== FBLIM1, Filamin-binding LIM protein 1, Homo sapiens (entries 1 to 248 of 497) ==

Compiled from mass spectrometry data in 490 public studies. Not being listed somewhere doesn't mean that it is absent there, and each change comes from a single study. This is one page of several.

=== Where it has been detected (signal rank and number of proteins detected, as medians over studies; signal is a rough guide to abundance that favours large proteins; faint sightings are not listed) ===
infrarenal aorta | #220 of 2300 (1 study)
femoral artery | #280 of 3600 (1 study)
glomeruli | #320 of 3800 (2 studies, 280 to 370)
thoracic aorta | #500 of 6800 (1 study)
internal thoracic artery endothelial cells | #340 of 3000 (1 study)
menstrual blood-derived mesenchymal stem cells | #230 of 1300 (1 study)
coronary artery endothelial cells | #420 of 3900 (4 studies, 420 to 440)
bronchial epithelial cells (Homo sapiens with Severe acute respiratory syndrome coronavirus 2) | #530 of 5400 (1 study)
bronchial epithelial cells (Homo sapiens with Severe acute respiratory syndrome-related coronavirus) | #580 of 5400 (1 study)
pancreatic stellate cells | #260 of 1000 (1 study)
brain endothelial cells | #750 of 8500 (1 study)
aortic endothelial cells | #640 of 6100 (2 studies, 600 to 690)
carotid artery | #390 of 2200 (1 study)
HFFF2 cells | #700 of 6700 (1 study)
brain microvascular endothelial cells | #620 of 4900 (5 studies, 570 to 1600)
HUVEC | #700 of 6300 (6 studies, 350 to 1400)
carotid atherosclerotic plaque | #500 of 3000 (2 studies, 270 to 730)
lung endothelial cells | #840 of 8500 (1 study)
blood outgrowth endothelial cells | #830 of 8300 (1 study)
IMR-90 cells | #800 of 7500 (1 study)
liver endothelial cells | #850 of 8400 (1 study)
endothelial cells | #610 of 4300 (1 study)
cardiac endothelial cells | #860 of 8400 (1 study)
ECRF24 cells | #550 of 3300 (1 study)
endothelial colony forming cells | #870 of 8300 (1 study)
organotypic epidermis | #780 of 6700 (1 study)
bone marrow mesenchymal stromal cells | #770 of 5800 (1 study)
kidney endothelial cells | #970 of 8500 (1 study)
hepatic stellate cells | #880 of 6400 (1 study)
dermal lymphatic endothelial cells | #750 of 4600 (1 study)
lung microvascular endothelial cells | #760 of 4600 (1 study)
HFF-1 cells (Homo sapiens with Monkeypox virus) | #630 of 3000 (1 study)
lentoid bodies | #1100 of 8700 (1 study)
N/TERT keratinocytes | #800 of 4700 (1 study)
umbilical vein endothelial cells | #870 of 5400 (5 studies, 590 to 1400)
glomerulus | #530 of 1800 (5 studies, 280 to 2000)
LX-2 cells | #1100 of 7300 (2 studies, 750 to 1400)
KGN cells | #800 of 4100 (3 studies, 560 to 1100)
mesenchymal stem cells | #870 of 4800 (4 studies, 510 to 2200)
fibroblasts (Homo sapiens with Murine respirovirus) | #1100 of 7300 (1 study)
pericytes (Homo sapiens with Severe acute respiratory syndrome coronavirus 2) | #1100 of 6500 (1 study)
mesangial cells | #1100 of 6800 (1 study)
bronchial epithelial cells | #910 of 4600 (2 studies, 570 to 1200)
pericytes (Homo sapiens with Human immunodeficiency virus 1 with Severe acute respiratory syndrome coronavirus 2) | #1100 of 6500 (1 study)
coronary artery | #400 of 880 (1 study)
HBEC3-KT cells | #920 of 4600 (1 study)
meibomian gland carcinoma cells | #840 of 3800 (1 study)
BT40 cells | #960 of 4600 (1 study)
liver sinusoidal endothelial cells | #1200 of 6800 (1 study)
luminal progenitor cells | #1100 of 5800 (1 study)
foreskin fibroblasts | #1000 of 4900 (2 studies, 940 to 1100)
low-grade serous ovarian carcinoma cell lines | #1100 of 5500 (1 study)
colon goblet cells | #1200 of 6800 (1 study)
BJ-5ta cells | #1200 of 6400 (1 study)
aortic smooth muscle cells | #1100 of 5300 (1 study)
pancreatic tumor | #1100 of 5100 (4 studies, 960 to 1800)
iPSC-derived endothelial cells | #1300 of 6700 (1 study)
kidney tubular epithelial cells | #1500 of 9200 (1 study)
pericytes | #1300 of 6500 (1 study)
HPDE cells | #790 of 2500 (1 study)
Hs 578T cells | #1200 of 5800 (1 study)
dental pulp stem cells | #1100 of 4400 (1 study)
coronary artery smooth muscle cells | #1000 of 3600 (2 studies, 780 to 1200)
arterial media | #440 of 670 (1 study)
Hep3B2.1-7 cells | #1400 of 6600 (1 study)
astrocytes | #1100 of 4000 (3 studies, 1100 to 1300)
SCC13 cells | #1200 of 4400 (1 study)
HMEC-1 cells | #1000 of 3300 (1 study)
MRC-5 cells | #1400 of 5900 (1 study)
HUVEC-CS cells | #1500 of 5900 (1 study)
colon organoids | #1700 of 7500 (1 study)
MRC-5 cells (Homo sapiens with Simian adenovirus Y25 with Severe acute respiratory syndrome coronavirus 2) | #1500 of 5900 (1 study)
transplanted colon organoids | #1600 of 6700 (1 study)
epidermal keratinocytes | #700 of 1300 (1 study)
aortic valve | #1200 of 3800 (1 study)
urothelial cells | #1700 of 7500 (1 study)
HFFF-TERT fibroblasts | #1600 of 6900 (2 studies, 720 to 2500)
HFFF-TERT fibroblasts (Homo sapiens with Vaccinia virus) | #1600 of 6900 (2 studies, 730 to 2600)
urothelial cells (Homo sapiens with BK polyomavirus) | #1700 of 7500 (1 study)
keratinocytes | #1300 of 4100 (6 studies, 480 to 1700)
astrocytes (Homo sapiens with Severe acute respiratory syndrome coronavirus 2) | #1500 of 5600 (1 study)
PANC-1 and stellate cell co-culture | #940 of 2200 (1 study)
hTERT-BJ-5ta fibroblasts | #990 of 2300 (1 study)
pancreatic tumor stroma | #900 of 1900 (1 study)
Hs68 cells | #700 of 1200 (1 study)
skin organoid epidermis | #1700 of 7100 (1 study)
H9 embryonic stem cells | #1400 of 4600 (1 study)
jejunal enterocytes | #1600 of 6200 (1 study)
SK-N-SH cells (Homo sapiens with Severe acute respiratory syndrome coronavirus 2) | #1400 of 4600 (1 study)
AsPC-1 cells | #1300 of 4000 (3 studies, 1200 to 2300)
HFF-1 cells | #1500 of 4700 (4 studies, 650 to 3400)
cytotrophoblast progenitor cells | #1200 of 2900 (1 study)
dermal fibroblasts | #1600 of 5300 (8 studies, middle half 1300 to 2500)
iPSC-derived myoblasts | #1700 of 5700 (1 study)
H226 cells | #1300 of 3100 (1 study)
valve interstitial cells | #2000 of 7600 (1 study)
podocytes | #1200 of 2700 (2 studies, 1000 to 1300)
HPAF-II cells | #1200 of 2700 (3 studies, 1200 to 2700)
astrocytes (Homo sapiens with Human immunodeficiency virus 1 with Severe acute respiratory syndrome coronavirus 2) | #1700 of 5600 (1 study)
left atrium | #1700 of 5300 (1 study)
RPE1 cells | #1500 of 3800 (4 studies, 1100 to 2000)
bone marrow mesenchymal progenitor cells | #1400 of 3500 (1 study)
ACHN cells | #1400 of 3400 (1 study)
RPTEC/TERT1 cells | #1400 of 3300 (2 studies, 1100 to 1700)
skin fibroblasts | #1600 of 4300 (6 studies, 730 to 2900)
pleura | #1800 of 5500 (1 study)
NCI-H1650 cells | #1400 of 3300 (1 study)
KURAMOCHI cells | #1800 of 5100 (1 study)
EA.hy926 cells | #2200 of 7900 (2 studies, 1900 to 2600)
metastatic tumor | #1100 of 2100 (1 study)
pancreatic duct-like organoids | #1800 of 5200 (2 studies, 1200 to 2500)
SCaBER cells | #1900 of 5400 (1 study)
pancreas | #2000 of 6200 (1 study)
OKF6/TERT1 cells | #1700 of 4100 (1 study)
adipose-derived stem cells | #1400 of 3100 (1 study)
fibroblasts | #2100 of 6800 (5 studies, 1100 to 5000)
tumor | #2100 of 6200 (1 study)
LS180 cells | #2700 of 11000 (1 study)
liver metastasis | #2200 of 7000 (1 study)
HPAC cells | #1700 of 4300 (2 studies, 1300 to 2200)
kidney tubulointerstitium | #2200 of 6800 (1 study)
kidney cortex | #1800 of 4600 (2 studies, 1800 to 1900)
ovarian tumor | #2300 of 7300 (3 studies, 2000 to 4400)
lung | #2100 of 5800 (5 studies, 1600 to 2600)
HFFF-TERT fibroblasts (Homo sapiens with human cytomegalovirus) | #2300 of 7300 (1 study)
HFFF-TERT fibroblasts (Homo sapiens with Human betaherpesvirus 5) | #2300 of 7000 (2 studies, 2000 to 2500)
T24 cells | #2400 of 7700 (2 studies, 2200 to 2600)
jejunal enteroids | #2200 of 6700 (1 study)
cardiac organoids | #2000 of 5200 (2 studies)
NCI-H292 cells | #2100 of 6000 (1 study)
placental villi (Homo sapiens with Zika virus) | #1600 of 3200 (1 study)
hTERT RPE-1 cells | #2300 of 7100 (3 studies, 1400 to 2700)
spleen | #1600 of 3200 (1 study)
embryoid bodies | #2400 of 7200 (1 study)
mitral valve | #1200 of 1900 (2 studies, 480 to 1900)
head and neck squamous cell carcinoma tumor | #2700 of 9200 (1 study)
pancreatic stroma | #2000 of 5300 (1 study)
colorectal adenoma | #2200 of 6300 (2 studies, 1800 to 2600)
heart left ventricle | #2100 of 5600 (2 studies, 1600 to 2600)
HaCaT cells | #2200 of 5800 (5 studies, 1400 to 3500)
liver spheroids | #2200 of 5900 (1 study)
JHOC-5 cells | #2400 of 6900 (2 studies, 1500 to 3200)
prostate | #2000 of 4700 (2 studies, 860 to 3100)
kidney | #1800 of 3900 (5 studies, 720 to 1900)
SQ20B cells | #1600 of 3200 (1 study)
kidney tubules | #2000 of 5000 (1 study)
glioblastoma | #2600 of 8300 (2 studies, 1300 to 4000)
intestinal organoid monolayers (Homo sapiens with microbial community) | #2300 of 6300 (1 study)
C-28/I2 cells | #1800 of 3800 (1 study)
embryonic stem cells | #2500 of 7200 (5 studies, 2200 to 6100)
NIH:OVCAR-3 cells | #2100 of 4900 (1 study)
olfactory neuroepithelial cells | #1600 of 2900 (1 study)
nasal mucosa | #1900 of 4000 (1 study)
colon mucosa | #1900 of 4200 (3 studies, 1800 to 2900)
TIG-3 cells | #2400 of 6700 (1 study)
HFFF2 cells (Homo sapiens with Human betaherpesvirus 5) | #2500 of 6800 (1 study)
fibroblastic foci | #1600 of 2700 (1 study)
jejunal mucosa | #2400 of 6400 (1 study)
tumor interstitial fluid | #1400 of 2200 (1 study)
cancer-associated fibroblasts | #2500 of 6700 (2 studies, 760 to 4200)
SCC61 cells | #1700 of 3300 (1 study)
metastatic pancreatic ductal adenocarcinoma tumor | #2500 of 7000 (1 study)
NCH82 cells | #1600 of 2600 (1 study)
germinal vesicle oocytes | #2400 of 6000 (1 study)
cardiac fibroblasts | #1700 of 3200 (2 studies, 1300 to 2200)
Huh7 cells (Homo sapiens with Severe acute respiratory syndrome coronavirus 2) | #2400 of 5900 (2 studies, 1300 to 3400)
cultured breast cell line | #2600 of 6900 (1 study)
U251 cells | #2300 of 5400 (3 studies, 2300 to 4500)
Caki-2 cells | #1800 of 3300 (1 study)
induced pluripotent stem cells | #2700 of 7800 (13 studies, middle half 2200 to 3900)
SiHa cells (Homo sapiens with Human papillomavirus type 16) | #2000 of 3900 (1 study)
SNU-423 cells | #2500 of 6600 (1 study)
placental villi | #1800 of 3200 (1 study)
AGS cells | #2300 of 5300 (3 studies, 2000 to 2500)
right atrium | #2300 of 5200 (2 studies, 2100 to 2500)
exocrine pancreas parenchyma | #1600 of 2500 (1 study)
DU145 cells | #2500 of 6200 (2 studies, 2300 to 2700)
oral squamous cell carcinoma | #2200 of 4600 (1 study)
HMC3 cells | #2900 of 8100 (2 studies, 2300 to 3500)
amniotic fluid cells | #1700 of 2700 (1 study)
dermal microvascular endothelial cells | #2600 of 6700 (2 studies, 2600 to 2700)
MCF10A cells | #2500 of 6000 (8 studies, middle half 2000 to 2800)
renal proximal tubular epithelial cells | #2800 of 7500 (1 study)
interventricular septum | #2400 of 5400 (1 study)
bladder cancer cell lines | #2300 of 4900 (1 study)
iPSC-derived cardiomyocytes | #2600 of 6300 (4 studies, 840 to 3400)
HT-1080 cells | #2700 of 6600 (4 studies, 2200 to 5100)
PC-3 cells | #2700 of 6900 (5 studies, 2600 to 3200)
urinary bladder | #2200 of 4600 (1 study)
SW1990 cells | #2800 of 7000 (1 study)
colon | #2200 of 4400 (5 studies, 1100 to 2500)
OE33 cells | #2500 of 5500 (1 study)
trophectoderm-like cells | #3200 of 8600 (1 study)
SK-MEL-147 cells | #3000 of 8000 (1 study)
renal proximal tubular epithelial cells (Homo sapiens with BK polyomavirus) | #2900 of 7500 (1 study)
QBI-293 cells | #2800 of 7000 (1 study)
HaCaT cells (Homo sapiens with Human alphaherpesvirus 1) | #2600 of 5800 (1 study)
pancreatic ductal adenocarcinoma xenograft (Homo sapiens with Mus musculus) | #1800 of 2800 (1 study)
GAMG cells | #2900 of 7400 (1 study)
cholangiocytes | #3000 of 7500 (1 study)
LPS141 cells | #2800 of 6600 (1 study)
lung tumor | #2800 of 6600 (3 studies, 2400 to 3900)
CuFi-5 cells | #2100 of 3700 (1 study)
left ventricle | #2500 of 5000 (5 studies, 2200 to 3000)
A431 cells | #3100 of 7900 (3 studies, 2700 to 3100)
SaOS-2 cells | #2900 of 7000 (1 study)
placenta | #1800 of 2500 (1 study)
pancreatic tumor epithelium | #2000 of 3200 (1 study)
induced hepatocytes | #2700 of 5900 (1 study)
skin tumor | #2900 of 6500 (1 study)
colorectal tumor | #2500 of 5100 (4 studies, 2000 to 4000)
1BR3-hTERT cells | #3100 of 7400 (1 study)
MDA-MB-468 cells | #2900 of 6700 (3 studies, 2400 to 3800)
Huh-7 Lunet cells | #1900 of 2700 (1 study)
SH-SY5Y cells | #3300 of 8400 (5 studies, 1600 to 4600)
fibroblasts (Homo sapiens with human cytomegalovirus) | #2900 of 6600 (1 study)
BT-549 cells | #2700 of 5400 (2 studies, 2400 to 2900)
EGI-1 cells | #2800 of 5800 (1 study)
iPSC-derived astrocytes | #3000 of 6900 (3 studies, 2300 to 3300)
cancer cell lines | #3100 of 6900 (2 studies, 2300 to 3800)
DAOY cells | #2800 of 5900 (2 studies, 2300 to 3400)
pancreatic neuroendocrine neoplasm | #3100 of 7000 (1 study)
DKFZ-BT40 cells | #2800 of 5600 (1 study)
epidermis of skin equivalent | #2300 of 3700 (1 study)
SK-OV-3 cells | #2500 of 4400 (2 studies, 1800 to 3100)
enteroids | #3000 of 6300 (1 study)
colon submucosa/wall | #2100 of 3000 (1 study)
AC16 cells (Homo sapiens with Severe acute respiratory syndrome coronavirus 2) | #2500 of 4400 (1 study)
myoblasts (Homo sapiens with Zika virus) | #2200 of 3300 (1 study)
myoblasts | #2200 of 3400 (1 study)
Tig120 fibroblasts | #2200 of 3500 (1 study)
pancreatic cancer cell lines | #2300 of 3500 (1 study)
esophagus | #3000 of 5900 (2 studies, 2800 to 3100)
synovial fibroblasts | #3000 of 6000 (1 study)
H4 cells | #2800 of 5100 (1 study)
NCI-H1568 cells | #3300 of 7200 (1 study)
limbal epithelial stem cells | #2500 of 4100 (1 study)
hepatocyte-like cells | #2200 of 3300 (1 study)
HFF-1 cells (Homo sapiens with Human betaherpesvirus 5) | #2800 of 5100 (1 study)
bone marrow stromal stem cells | #2400 of 3700 (1 study)
HPNE cells | #2800 of 4900 (1 study)
kidney organoids | #2300 of 3500 (1 study)
DKFZ-BT66 cells | #3000 of 5700 (1 study)
paraganglioma | #2300 of 3500 (1 study)
choroid plexus organoids | #3200 of 6300 (1 study)
Huh7 cells | #3600 of 7900 (6 studies, 1300 to 4000)
1321N1 cells | #4200 of 11000 (1 study)
pancreatic islets | #2600 of 4100 (2 studies, 2200 to 3000)